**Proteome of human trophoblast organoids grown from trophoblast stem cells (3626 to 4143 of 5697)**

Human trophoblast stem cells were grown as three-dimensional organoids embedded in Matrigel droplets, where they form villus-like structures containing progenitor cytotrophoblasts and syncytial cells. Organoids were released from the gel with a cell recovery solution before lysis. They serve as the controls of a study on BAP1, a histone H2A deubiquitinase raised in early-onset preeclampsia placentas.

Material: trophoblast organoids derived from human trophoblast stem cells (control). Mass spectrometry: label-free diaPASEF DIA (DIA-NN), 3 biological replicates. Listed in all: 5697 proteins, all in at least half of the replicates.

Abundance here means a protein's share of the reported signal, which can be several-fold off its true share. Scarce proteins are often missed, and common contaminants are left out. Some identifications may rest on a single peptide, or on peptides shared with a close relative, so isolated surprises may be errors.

* CKS1B — 28 ppm
* COG6 — 28 ppm
* RPUSD3 — 28 ppm, found in 2 of 3
* FNBP1 — 28 ppm
* FERMT1 — 28 ppm
* PPP1R18 — 28 ppm
* NDC1 — 28 ppm
* MRPL16 — 27 ppm
* MRPS11 — 27 ppm
* PURB — 27 ppm
* KIAA1671 — 27 ppm
* XAB2 — 27 ppm
* ARMC10 — 27 ppm
* IRF6 — 27 ppm
* ABHD14B — 27 ppm
* NUDCD3 — 27 ppm
* SUMF1 — 27 ppm
* RCN2 — 27 ppm
* ZDHHC17 — 27 ppm
* TRIP4 — 27 ppm
* STBD1 — 27 ppm
* SESN2 — 27 ppm
* GPT2 — 27 ppm
* WIPF2 — 27 ppm
* DVL3 — 27 ppm
* NUDT2 — 27 ppm
* UBE3C — 27 ppm
* CDK6 — 27 ppm
* CKM/CKB — 27 ppm
* MTMR1 — 27 ppm
* NELFCD — 27 ppm
* NRF1 — 27 ppm
* NFKB1 — 27 ppm
* SMAP — 27 ppm
* HPF1 — 27 ppm
* HLA-G — 27 ppm
* TBCC — 27 ppm
* TXNRD2 — 27 ppm
* WAPL — 27 ppm
* OPLAH — 27 ppm
* C6orf132 — 27 ppm
* DNPH1 — 27 ppm
* PDF — 27 ppm, found in 2 of 3
* WNT11 — 27 ppm
* CLN3 — 27 ppm
* ARSA — 27 ppm
* NOSIP — 27 ppm
* MB21D2 — 27 ppm
* ATG12 — 27 ppm
* SFT2D3 — 27 ppm
* MRM2 — 27 ppm, found in 2 of 3
* AKAP17A — 27 ppm
* CNOT2 — 27 ppm
* PDPK1/PDPK2P — 27 ppm
* USP25 — 27 ppm
* MOB2 — 27 ppm
* TMEM201 — 27 ppm, found in 2 of 3
* MIPEP — 27 ppm
* BAZ1B — 27 ppm
* OSBPL8 — 27 ppm
* GFER — 27 ppm
* PRKD2 — 27 ppm
* SYNPO — 27 ppm
* RRAGA — 27 ppm
* POLR2C — 27 ppm
* RRP15 — 27 ppm
* CCNB1 — 27 ppm
* TOP2B — 27 ppm
* DERA — 27 ppm
* MTHFS — 27 ppm
* TRMT5 — 27 ppm
* PARD3 — 27 ppm
* TIMM10B — 27 ppm
* ACP2 — 27 ppm
* ADD3 — 27 ppm
* DIP2A/DIP2B — 27 ppm
* PCID2 — 26 ppm
* ARHGAP27 — 26 ppm
* NKTR — 26 ppm, found in 2 of 3
* RPP30 — 26 ppm
* NUP188 — 26 ppm
* UFSP2 — 26 ppm
* SCAF4/SCAF8 — 26 ppm
* MDK — 26 ppm
* DAPK3 — 26 ppm
* PNPLA7/PNPLA6 — 26 ppm
* FHOD1 — 26 ppm
* KIAA0319L — 26 ppm
* AK6 — 26 ppm
* DCAF7 — 26 ppm
* VPS35L — 26 ppm
* ZFR — 26 ppm
* UTRN — 26 ppm
* SLC44A1 — 26 ppm
* APTX — 26 ppm, found in 2 of 3
* ERLEC1 — 26 ppm
* MPP7 — 26 ppm
* RPS6KB1 — 26 ppm
* MAGEB2/MAGEB4/MAGEC2/… — 26 ppm, found in 2 of 3
* HSF1 — 26 ppm
* BCL7C — 26 ppm, found in 2 of 3
* STX17 — 26 ppm
* DHPS — 26 ppm
* ELMO1 — 26 ppm
* MGAT2 — 26 ppm
* AARS2 — 26 ppm
* ALG3 — 26 ppm
* STAMBP — 26 ppm
* TARS2 — 26 ppm
* MAN1B1 — 26 ppm
* WASHC1/WASH3P/WASH2P/… — 26 ppm
* NDUFAF1 — 26 ppm
* KALRN/TRIO — 26 ppm
* SLC41A1/SLC41A3/SLC41A2 — 26 ppm, found in 2 of 3
* LACTB2 — 26 ppm
* TOE1 — 26 ppm
* BCKDHA — 26 ppm
* CUSTOS — 26 ppm
* ZC3H11A — 26 ppm
* BET1L — 26 ppm
* VPS53 — 26 ppm
* VPS13C — 26 ppm
* MPHOSPH10 — 26 ppm
* WDR11 — 26 ppm
* NMRAL1 — 26 ppm
* AMPD3 — 26 ppm
* XRCC4 — 26 ppm
* TUBGCP2 — 26 ppm
* CST4/CST1 — 26 ppm
* AKAP13 — 26 ppm
* RHOT1 — 26 ppm
* UTP20 — 26 ppm
* IFT27 — 26 ppm
* NTAN1 — 26 ppm
* SYAP1 — 26 ppm
* POGLUT2 — 26 ppm
* ZFP36L2/ZFP36L1 — 26 ppm
* RIGI — 26 ppm
* MTFP1 — 26 ppm
* SERPINB8/SERPINB9 — 26 ppm
* VCPIP1 — 26 ppm
* SMDT1 — 26 ppm
* TARBP2 — 26 ppm
* COBL — 26 ppm
* SEPHS2 — 26 ppm
* DCAF8 — 26 ppm
* NADK2 — 26 ppm
* SUN2 — 26 ppm
* MED18 — 26 ppm
* IPO11 — 26 ppm
* OS9 — 26 ppm
* PPIL3 — 25 ppm
* PHKG2 — 25 ppm
* DUS2 — 25 ppm
* NELFA — 25 ppm
* ZFYVE16 — 25 ppm
* TBK1 — 25 ppm
* NT5C3B — 25 ppm
* PPP6R1 — 25 ppm
* PUM2 — 25 ppm
* SHPK — 25 ppm
* RNF20 — 25 ppm
* SMARCA4 — 25 ppm
* ORC5 — 25 ppm
* SLMAP — 25 ppm
* SNX4 — 25 ppm
* SPAG5 — 25 ppm, found in 2 of 3
* CXorf38 — 25 ppm
* CCDC134 — 25 ppm
* PALS1 — 25 ppm
* RETSAT — 25 ppm
* RBM15 — 25 ppm
* UACA — 25 ppm
* LXN — 25 ppm
* REPS1 — 25 ppm
* TTC38 — 25 ppm
* SPOUT1 — 25 ppm
* LACTB — 25 ppm
* TRIM71 — 25 ppm
* FMNL1/FMNL2 — 25 ppm
* PRKCI — 25 ppm
* HMCES — 25 ppm
* IMP4 — 25 ppm
* METTL14 — 25 ppm
* MAPKAPK2/PRKX/MAPKAPK3/… — 25 ppm
* CTDNEP1 — 25 ppm
* PPIL4 — 25 ppm
* GRB7 — 25 ppm
* SLC7A1 — 25 ppm, found in 2 of 3
* SBNO2/SBNO1 — 25 ppm
* ALG12 — 25 ppm
* COA6 — 25 ppm
* KIF13B — 25 ppm
* CCDC86 — 25 ppm
* LAMTOR3 — 25 ppm, found in 2 of 3
* L1RE1 — 25 ppm
* ALG10B/ALG10 — 25 ppm
* TAOK3 — 25 ppm
* GCLC — 25 ppm
* TMF1 — 25 ppm
* SEMA4B — 25 ppm, found in 2 of 3
* SUGP1 — 25 ppm
* NMD3 — 25 ppm
* ITPK1 — 25 ppm
* TOR1A — 25 ppm
* POP1 — 25 ppm
* ANP32E — 25 ppm
* NGDN — 25 ppm
* ZFYVE21 — 25 ppm
* MRPL35 — 25 ppm
* C2orf72 — 25 ppm
* PTRH2 — 25 ppm
* GAB2 — 25 ppm
* NAA30 — 25 ppm
* DDA1 — 25 ppm, found in 2 of 3
* CYTH3/CYTH1/CYTH2 — 25 ppm
* POLR2F — 25 ppm, found in 2 of 3
* MECP2 — 25 ppm
* UTP6 — 25 ppm
* ZW10 — 25 ppm
* USP48 — 25 ppm
* VTI1B — 25 ppm
* OGFOD1 — 25 ppm
* ANKS1A — 25 ppm
* HNRNPLL — 25 ppm
* PTGFRN — 25 ppm
* FASTKD5 — 25 ppm
* SERPINB5 — 25 ppm
* ISCU — 25 ppm
* SUPV3L1 — 24 ppm
* OSGEP — 24 ppm
* MYD88 — 24 ppm
* EPN2 — 24 ppm
* PTPN21 — 24 ppm
* NECAP1 — 24 ppm, found in 2 of 3
* RAB33B — 24 ppm
* FSTL3 — 24 ppm
* MITF/TFEB — 24 ppm, found in 2 of 3
* EPB41/EPB41L3 — 24 ppm, found in 2 of 3
* ARHGAP5 — 24 ppm
* PHLDA2 — 24 ppm
* EXOSC7 — 24 ppm
* STAT2 — 24 ppm
* KRR1 — 24 ppm
* CBX5 — 24 ppm
* BICD2 — 24 ppm
* STX8 — 24 ppm
* NFYB — 24 ppm
* PPAN — 24 ppm
* KIF1B — 24 ppm
* HECTD1 — 24 ppm
* CLASP1 — 24 ppm
* PAFAH2 — 24 ppm
* TMEM167B — 24 ppm
* ZMIZ2/ZMIZ1 — 24 ppm
* PVR — 24 ppm
* CRLF3 — 24 ppm
* YTHDF2 — 24 ppm
* SLC35A1 — 24 ppm
* PRKCZ — 24 ppm
* SLC52A1 — 24 ppm
* RYBP — 24 ppm
* DNAAF5 — 24 ppm
* VWA8 — 24 ppm
* RBMS1/RBMS3 — 24 ppm
* ST14 — 24 ppm
* ARIH2 — 24 ppm
* SDAD1 — 24 ppm
* PIGK — 24 ppm
* TMBIM6 — 24 ppm
* MRPS12 — 24 ppm, found in 2 of 3
* FILIP1L — 24 ppm
* MYO1E — 24 ppm
* PMM1 — 24 ppm
* CC2D1B — 24 ppm
* ACY1 — 24 ppm
* INTS3 — 24 ppm
* TM7SF2 — 24 ppm
* TRA2A — 24 ppm
* NPC1 — 24 ppm
* UBXN6 — 24 ppm
* MCMBP — 24 ppm
* UTP25 — 24 ppm
* EIF1AY — 24 ppm
* MTIF2 — 24 ppm
* PDCL3 — 24 ppm
* RAP2C — 24 ppm
* PIK3C3 — 24 ppm
* CRELD2 — 24 ppm
* ASAP1 — 24 ppm
* TMEM62 — 24 ppm
* RCL1 — 24 ppm
* CCNYL1 — 24 ppm
* MACROD1 — 24 ppm
* TMEM106B — 24 ppm
* PHF6 — 24 ppm
* ARMC6 — 24 ppm
* DNAAF10 — 24 ppm
* ATE1 — 24 ppm
* UPF2 — 24 ppm
* MRPL48 — 23 ppm
* PPM1F — 23 ppm
* POLB — 23 ppm
* INTS10 — 23 ppm
* HIP1 — 23 ppm
* RPAP3 — 23 ppm
* RANBP9 — 23 ppm
* PPT2 — 23 ppm
* LOXL2 — 23 ppm
* MOB3A — 23 ppm
* DCAF1 — 23 ppm
* GREB1L — 23 ppm
* MAPK8/MAPK9/MAPK10 — 23 ppm
* BLOC1S1 — 23 ppm
* PBK — 23 ppm
* LPCAT2 — 23 ppm
* C10orf67 — 23 ppm, found in 2 of 3
* DIMT1 — 23 ppm
* YLPM1 — 23 ppm
* TMEM254 — 23 ppm
* TELO2 — 23 ppm
* ASCC1 — 23 ppm
* ARRDC1 — 23 ppm
* YTHDF1 — 23 ppm
* SMIM12 — 23 ppm
* SFT2D2 — 23 ppm
* WDR44 — 23 ppm
* SOX15 — 23 ppm
* RCN3 — 23 ppm
* OTUD6B — 23 ppm
* MDC1 — 23 ppm
* SLC4A7 — 23 ppm
* REEP4 — 23 ppm
* GTF2F2 — 23 ppm
* ITSN2 — 23 ppm
* RBM33 — 23 ppm
* VHL — 23 ppm, found in 2 of 3
* SH2D3A — 23 ppm
* KNOP1 — 23 ppm
* GNA12 — 23 ppm
* PPFIA1 — 23 ppm
* ZDHHC5 — 23 ppm
* ITPRID2 — 23 ppm
* TMEM209 — 23 ppm
* SURF6 — 23 ppm
* RBM42 — 23 ppm
* TRAPPC12 — 23 ppm
* MT-ND2 — 23 ppm
* IFI30 — 23 ppm
* PFDN4 — 23 ppm
* YIPF1 — 23 ppm
* RIOX1 — 23 ppm
* UBE4A — 23 ppm
* CHURC1 — 23 ppm
* ZNF593 — 23 ppm, found in 2 of 3
* DENND4C — 23 ppm
* PANK4 — 23 ppm
* MORF4L1 — 23 ppm
* UTP14A — 23 ppm
* PRP4K — 23 ppm
* GAB1 — 23 ppm
* SLC25A17 — 23 ppm
* SH3YL1 — 23 ppm
* HDAC6 — 23 ppm
* WDR91 — 23 ppm
* BET1 — 23 ppm
* HEATR3 — 23 ppm
* WRNIP1 — 23 ppm
* DCUN1D4/DCUN1D5 — 23 ppm
* PLXNA2/PLXNA3/PLXNA4/… — 23 ppm
* ATP2C1 — 23 ppm
* RBM5 — 23 ppm
* SEPTIN10 — 23 ppm
* TCAF2 — 23 ppm
* NIFK — 23 ppm
* THYN1 — 23 ppm
* CHMP5 — 23 ppm
* NHSL3 — 23 ppm
* TBC1D5 — 23 ppm
* MFN1 — 22 ppm
* OCRL — 22 ppm
* POLR2G — 22 ppm
* HSD17B7 — 22 ppm
* RGPD3/RGPD4 — 22 ppm, found in 2 of 3
* CPM — 22 ppm
* RXRA — 22 ppm
* EIF2D — 22 ppm
* CORO2A — 22 ppm
* UCKL1 — 22 ppm
* FADS1 — 22 ppm
* SRPK2/SRPK1/SRPK3 — 22 ppm
* FAM98A — 22 ppm
* TMX4 — 22 ppm
* NUS1 — 22 ppm
* GLE1 — 22 ppm
* STRN4 — 22 ppm
* ITPR3 — 22 ppm
* NIPSNAP3A — 22 ppm
* FNBP4 — 22 ppm
* FUCA1 — 22 ppm
* GEMIN2 — 22 ppm
* FAM91A1 — 22 ppm
* CLPTM1L — 22 ppm
* TFB1M — 22 ppm
* TMEM165 — 22 ppm
* PRKAB1 — 22 ppm, found in 2 of 3
* SNRNP27 — 22 ppm
* RABGEF1 — 22 ppm
* NBAS — 22 ppm
* BAG5 — 22 ppm
* IMP3 — 22 ppm
* IL18 — 22 ppm
* APIP — 22 ppm
* NSUN5 — 22 ppm
* EPHB3 — 22 ppm
* DICER1 — 22 ppm
* EP300/CREBBP — 22 ppm
* NOC3L — 22 ppm
* MTPAP — 22 ppm
* GPHN — 22 ppm
* HSDL1 — 22 ppm
* SPPL2A — 22 ppm
* TBC1D23 — 22 ppm
* CDK7 — 22 ppm
* HMGN2/HMGN3 — 22 ppm
* AATF — 22 ppm
* ATP11A — 22 ppm
* SMPDL3B — 22 ppm
* VPS11 — 22 ppm
* BSDC1 — 22 ppm
* MGME1 — 22 ppm
* LEO1 — 22 ppm
* C17orf75 — 22 ppm
* PLXND1 — 22 ppm
* HGH1 — 22 ppm
* ZFP36L1 — 22 ppm
* GRIPAP1 — 22 ppm
* GNB1L — 22 ppm
* SFSWAP — 22 ppm
* TBC1D9B — 22 ppm
* LPCAT4 — 22 ppm
* LAPTM4B — 22 ppm, found in 2 of 3
* WDR6 — 22 ppm
* NUDT16L1 — 22 ppm
* SAAL1 — 22 ppm
* TKFC — 22 ppm
* RNF40 — 22 ppm
* NT5DC3 — 22 ppm
* LDAH — 22 ppm
* COMMD3 — 22 ppm
* GLRX5 — 22 ppm
* TPPP3 — 22 ppm
* TRMT2A — 22 ppm
* WDR74 — 22 ppm
* ARMC8 — 22 ppm
* VPS33A — 22 ppm
* CCZ1/CCZ1B — 22 ppm
* LGALS16 — 22 ppm
* SPART — 22 ppm
* PI4K2A — 21 ppm
* MCM3AP — 21 ppm
* MIOS — 21 ppm
* NUDT9 — 21 ppm
* RRP1B — 21 ppm
* FBXO2 — 21 ppm
* RIPK1 — 21 ppm
* TIMMDC1 — 21 ppm
* MRPL34 — 21 ppm
* SRA1 — 21 ppm
* DUSP9 — 21 ppm
* LNPEP — 21 ppm
* SERINC1 — 21 ppm
* SMAD2 — 21 ppm
* NOL6 — 21 ppm
* VPS51 — 21 ppm
* SPPL2B — 21 ppm
* ATRAID — 21 ppm, found in 2 of 3
* SYS1 — 21 ppm, found in 2 of 3
* ELF1 — 21 ppm
* INTS8 — 21 ppm
* GALNT6 — 21 ppm
* PPFIBP2 — 21 ppm
* CHST14 — 21 ppm
* ATXN7L3B — 21 ppm
* ZC3H18 — 21 ppm
* SIK3 — 21 ppm
* RCC1L — 21 ppm
* DHX36 — 21 ppm
* SUZ12 — 21 ppm
* ARAP1 — 21 ppm
* CDK13/CDK12 — 21 ppm
* TXLNG — 21 ppm
* SBNO1 — 21 ppm
* SFRP1 — 21 ppm
* HTT — 21 ppm
* MTOR — 21 ppm
* DLX3 — 21 ppm
* DMD — 21 ppm
* UAP1L1 — 21 ppm
* ALAS1 — 21 ppm
* FANCI — 21 ppm
* UBL7 — 21 ppm
* CASP8 — 21 ppm
* STAG1 — 21 ppm
* KLRG2 — 21 ppm
* MCAM — 21 ppm
* FAM234A — 21 ppm
* ERCC3 — 21 ppm
* RRP8 — 21 ppm
* ARAF — 21 ppm
* AGO3/AGO2/AGO1 — 21 ppm
* MAP2K3 — 21 ppm
* ADAMTS1 — 21 ppm
* ERBIN — 21 ppm
* CLN8 — 21 ppm
* LDHD — 21 ppm
* DDX10 — 21 ppm
* CAAP1 — 21 ppm